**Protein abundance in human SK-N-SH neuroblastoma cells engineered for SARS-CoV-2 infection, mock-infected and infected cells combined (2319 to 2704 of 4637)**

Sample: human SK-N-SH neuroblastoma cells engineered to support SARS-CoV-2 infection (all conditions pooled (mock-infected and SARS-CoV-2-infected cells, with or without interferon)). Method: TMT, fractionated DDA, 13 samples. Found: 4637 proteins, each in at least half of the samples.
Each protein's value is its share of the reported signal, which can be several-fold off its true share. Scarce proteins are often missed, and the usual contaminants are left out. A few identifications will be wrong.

MVB12A: 65 ppm; C11orf68: 65 ppm; UFC1: 65 ppm; GGPS1: 65 ppm; NCSTN: 65 ppm; APPL2: 65 ppm; CRTAP: 65 ppm; DOHH: 65 ppm.
C1orf198: 65 ppm; USP9X: 65 ppm; TMED4: 65 ppm; NME4: 65 ppm; GOLGA5: 65 ppm; CYGB: 65 ppm; TRA2A: 65 ppm; EIF2D: 65 ppm.
WDR70: 64 ppm; CD47: 64 ppm; SARS2: 64 ppm; CRELD2: 64 ppm; RPS28: 64 ppm; PWP2: 64 ppm; KGD4: 64 ppm; LSM7: 64 ppm.
APLP2: 64 ppm; C9orf78: 64 ppm; CTTNBP2NL: 64 ppm; PRCC: 64 ppm; CDK11B/CDK11A: 64 ppm; SERPINB1: 64 ppm; UBE2V2: 64 ppm; VPS33B: 64 ppm.
AKT1: 64 ppm; EXOSC8: 64 ppm; ARIH1: 64 ppm; COX7A2: 63 ppm; DPP9: 63 ppm; NTPCR: 63 ppm; ATP5MJ: 63 ppm; DOCK10: 63 ppm.
BLMH: 63 ppm; TBCC: 63 ppm; POFUT2: 63 ppm; KYAT3: 63 ppm; EXOC1: 63 ppm; TOM1: 63 ppm; ZNF598: 63 ppm; CCDC22: 63 ppm.
NCOA7: 63 ppm; YME1L1: 63 ppm; MAK16: 63 ppm; CHLSN: 63 ppm; STOM: 63 ppm; CHMP2B: 63 ppm; IMPDH1: 63 ppm; LRCH3: 63 ppm.
PAK4: 62 ppm; PBK: 62 ppm; THY1: 62 ppm; LAMTOR3: 62 ppm; TMED2: 62 ppm; TOX4: 62 ppm; PDP1: 62 ppm; PPP1CA: 62 ppm.
NDUFA11: 62 ppm; CAMK4: 62 ppm; CHD1L: 62 ppm; DBT: 62 ppm; NXF1: 62 ppm; KRT8: 62 ppm; SRGAP2/SRGAP2B/SRGAP2C: 62 ppm; ATP6V1H: 62 ppm.
GTF3C4: 62 ppm; ZFPL1: 62 ppm; CD151: 62 ppm; PRPSAP1: 62 ppm; NUBP2: 62 ppm; ZC3H7A: 62 ppm; JUNB: 62 ppm; FSTL1: 62 ppm.
ERGIC3: 62 ppm; BCAR1: 62 ppm; RRP7A: 62 ppm; MAD1L1: 61 ppm; NDUFS7: 61 ppm; COX17: 61 ppm; LSM4: 61 ppm; HPF1: 61 ppm.
MDC1: 61 ppm; TRIP4: 61 ppm; MRPS30: 61 ppm; AKT1S1: 61 ppm; C1orf52: 61 ppm; TCAF2: 61 ppm; COL5A1: 61 ppm; RCL1: 61 ppm.
WTAP: 61 ppm; WDR36: 61 ppm; UTP18: 61 ppm; NMD3: 60 ppm; RCC1L: 60 ppm; RBM12B: 60 ppm; FARSA: 60 ppm; SORBS3: 60 ppm.
TOLLIP: 60 ppm; COL6A2: 60 ppm; KRR1: 60 ppm; RHOG: 60 ppm; HMGCS1: 60 ppm; DDX56: 60 ppm; SELENOF: 60 ppm; GTF2E1: 59 ppm.
MAP7D1: 59 ppm; HDAC1: 59 ppm; PPM1B: 59 ppm; SEPTIN10: 59 ppm; VCPIP1: 59 ppm; SRM: 59 ppm; PREPL: 59 ppm; SETD7: 59 ppm.
DIS3L2: 59 ppm; SPTBN2: 59 ppm; ADAMTS4: 59 ppm; CWF19L1: 59 ppm; MEPCE: 59 ppm; LNPK: 59 ppm; TMPRSS2: 59 ppm; DIMT1: 59 ppm.
SLFN5: 59 ppm; GLRX: 59 ppm; TUBB4A: 59 ppm; EMC2: 59 ppm; NDUFB1: 59 ppm; MRPL44: 59 ppm; CNOT3: 59 ppm; WAPL: 59 ppm.
DIDO1: 59 ppm; CHID1: 59 ppm; EIF2B2: 59 ppm; NACAD: 58 ppm; TPX2: 58 ppm; PPP2R5E: 58 ppm; PELP1: 58 ppm; CLEC3B: 58 ppm.
ACAD9: 58 ppm; RNF114: 58 ppm; RPL37: 58 ppm; TGIF2LX/TGIF2LY: 58 ppm; PIP4K2A: 58 ppm; SMAD5: 58 ppm; POLR2C: 58 ppm; COL6A1: 58 ppm.
BABAM2: 58 ppm; CPSF2: 58 ppm; DYNLT1: 57 ppm; PNPLA6: 57 ppm; ASH2L: 57 ppm; FNBP1: 57 ppm; DNASE2: 57 ppm; DRAP1: 57 ppm.
TIMM50: 57 ppm; SKIC2: 57 ppm; CC2D1B: 57 ppm; MRPL33: 57 ppm; NUP107: 57 ppm; TBC1D13: 57 ppm; TNPO3: 57 ppm; TIMM8A: 57 ppm.
PPHLN1: 56 ppm; PSMB9: 56 ppm; RRAGB/RRAGA: 56 ppm; SKIC3: 56 ppm; MRPS35: 56 ppm; PKD2: 56 ppm; PEF1: 56 ppm; GOSR1: 56 ppm.
DHRS1: 56 ppm; GPX7: 56 ppm; PUS1: 56 ppm; DECR2: 56 ppm; MXRA5: 56 ppm; UBE2L6: 56 ppm; GORASP2: 56 ppm; SPIN1: 56 ppm.
CUL2: 56 ppm; ADD3: 55 ppm; DDC: 55 ppm; CHTOP: 55 ppm; TRIO: 55 ppm; SACS: 55 ppm; SEC24B: 55 ppm; ANKFY1: 55 ppm.
THUMPD3: 55 ppm; RBM42: 55 ppm; PLPBP: 55 ppm; QDPR: 55 ppm; ARFIP2: 55 ppm; ARL6IP4: 55 ppm; DCP1A: 55 ppm; ISCU: 55 ppm.
SCAF1: 55 ppm; PQBP1: 55 ppm; LRSAM1: 54 ppm; DHX37: 54 ppm; NUP58: 54 ppm; PAIP1: 54 ppm; CNOT9: 54 ppm; MSRB2: 54 ppm.
TRMT1L: 54 ppm; MRPL24: 54 ppm; SDCBP: 54 ppm; AKAP10: 54 ppm; CGGBP1: 54 ppm; COLGALT2: 54 ppm; OSBPL3: 54 ppm; HMGCL: 54 ppm.
GYG1: 54 ppm; SERF2: 54 ppm; ALDH5A1: 54 ppm; TAPBP: 54 ppm; MRPL23: 54 ppm; AFG2A: 53 ppm; DDX52: 53 ppm; DAXX: 53 ppm.
RPRD2: 53 ppm; FAS: 53 ppm; SCYL2: 53 ppm; NIPSNAP3A: 53 ppm; ELMO2: 53 ppm; UFM1: 53 ppm; PRRC2B: 53 ppm; TAF10: 53 ppm.
BUD31: 53 ppm; PRKCE/PRKCH: 53 ppm; RAB5B: 53 ppm; FHOD1: 53 ppm; DDX39A: 53 ppm; GNG12: 53 ppm; GCDH: 53 ppm; TSSC4: 53 ppm.
GSK3A: 53 ppm; CDKN2C: 53 ppm; SPAST: 53 ppm; UTP25: 53 ppm; NAA35: 53 ppm; POLR1A: 53 ppm; POLR1D: 53 ppm; ZCCHC8: 53 ppm.
TOR1B: 53 ppm; DHRS7: 52 ppm; TMEM214: 52 ppm; TPBG: 52 ppm; DHODH: 52 ppm; OSBPL9: 52 ppm; ZNF629: 52 ppm; TSPYL5: 52 ppm.
MRM3: 52 ppm; POLDIP3: 52 ppm; PFDN6: 52 ppm; NUDT1: 52 ppm; C5orf24: 52 ppm; UHRF1: 52 ppm; LEO1: 52 ppm; MTG1: 52 ppm.
PIP4K2C: 52 ppm; VAMP7: 52 ppm; PRAF2: 52 ppm; SYNE1: 52 ppm; NHERF2: 52 ppm; LSM3: 52 ppm; PHRF1: 52 ppm; GDAP1: 52 ppm.
VPS45: 51 ppm; MPZL1: 51 ppm; CMC1: 51 ppm; SDF2: 51 ppm; KCMF1: 51 ppm; ANKHD1: 51 ppm; PTGR1: 51 ppm; MBD3: 51 ppm.
PPP1R14B: 51 ppm; SUGP2: 51 ppm; PSD3: 51 ppm; MAPK3: 51 ppm; KPNA6: 51 ppm; NCK1: 51 ppm; SREK1: 51 ppm; DCTPP1: 51 ppm.
RAB3B: 51 ppm; MLEC: 50 ppm; POGLUT1: 50 ppm; PREB: 50 ppm; PGP: 50 ppm; GATAD2A: 50 ppm; PAPOLA: 50 ppm; BRD3: 50 ppm.
TMTC3: 50 ppm; STK39: 50 ppm; STAT3: 50 ppm; CARHSP1: 50 ppm; RPS29: 50 ppm; PUM2: 50 ppm; 7a from Severe acute respiratory syndrome coronavirus 2: 50 ppm; RBFOX1: 50 ppm.
CCDC50: 50 ppm; CSNK1D/CSNK1E: 50 ppm; STIM1: 50 ppm; ZNF687: 50 ppm; PCYT2: 50 ppm; CHMP4A: 50 ppm; ATL2: 50 ppm; FAM91A1: 50 ppm.
EXOC7: 50 ppm; TOR1A: 50 ppm; KIF5C: 50 ppm; ZW10: 50 ppm; TIMM10: 50 ppm; USP8: 50 ppm; NUDT19: 50 ppm; NUFIP2: 49 ppm.
RNGTT: 49 ppm; ARSA: 49 ppm; MYL6B: 49 ppm; SRP19: 49 ppm; NUDT2: 49 ppm; MIF: 49 ppm; DNAJC13: 49 ppm; MRPS16: 49 ppm.
CCNT1: 49 ppm; ATP5F1D: 49 ppm; FAHD2A/FAHD2B: 49 ppm; NKRF: 49 ppm; CNOT2: 49 ppm; MICOS10: 49 ppm; EIPR1: 49 ppm; OSBPL11: 49 ppm.
HSD17B8: 49 ppm; ABI2: 49 ppm; NDRG3: 49 ppm; UBE2G2: 49 ppm; APP: 49 ppm; FAM107B: 49 ppm; HEBP2: 49 ppm; SEPTIN5: 48 ppm.
SSR4: 48 ppm; CCDC86: 48 ppm; UTP3: 48 ppm; RUFY3: 48 ppm; MARK2: 48 ppm; SLC25A12: 48 ppm; TBC1D23: 48 ppm; ISY1: 48 ppm.
IMP4: 48 ppm; LAMTOR2: 48 ppm; IVD: 48 ppm; ARF4: 48 ppm; CHMP7: 48 ppm; TMEM126A: 48 ppm; NUDCD2: 48 ppm; NUMBL: 48 ppm.
NDUFS4: 48 ppm; PDRG1: 48 ppm; ARMC6: 48 ppm; CSTF3: 48 ppm; KPNA1: 48 ppm; NDUFB5: 48 ppm; CASP7: 48 ppm; MSTO1: 48 ppm.
SRFBP1: 48 ppm; SACM1L: 47 ppm; NDUFAF3: 47 ppm; CERS2: 47 ppm; ACSL1: 47 ppm; COPZ1: 47 ppm; ITGA5: 47 ppm; SMTN: 47 ppm.
ABAT: 47 ppm; S100A13: 47 ppm; WDR12: 47 ppm; FUCA1: 47 ppm; CWC22: 47 ppm; RBBP5: 47 ppm; SRPK2: 47 ppm; PDXK: 47 ppm.
CCDC12: 47 ppm; BTAF1: 47 ppm.